Title: CL 78:3

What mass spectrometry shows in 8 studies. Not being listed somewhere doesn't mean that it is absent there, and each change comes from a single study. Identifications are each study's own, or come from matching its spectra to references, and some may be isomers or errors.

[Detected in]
- sciatic nerve (Mus musculus) [3 studies]
- kidney (Mus musculus) [2 studies]
- white adipose tissue (Homo sapiens) [1 study]
- blood plasma (Homo sapiens) [1 study]
- skeletal muscle (Homo sapiens) [1 study]
- muscle (Homo sapiens) [1 study]
- retina (Mus musculus) [1 study]
- dorsal root ganglion (Mus musculus) [1 study]
- distal colon (Rattus norvegicus) [1 study]